## OsJ_34549 (RRM domain-containing protein) in Oryza sativa

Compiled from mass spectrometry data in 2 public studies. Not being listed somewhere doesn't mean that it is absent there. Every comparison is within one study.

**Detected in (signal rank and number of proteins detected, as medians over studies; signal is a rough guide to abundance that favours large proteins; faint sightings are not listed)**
- seed  #1200 of 6000 (1 study)
- leaf  #3000 of 7700 (2 studies, 2700 to 3400)

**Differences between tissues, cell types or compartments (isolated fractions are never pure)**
- Oryza sativa | seed vs leaf | 3.8x higher (n=3)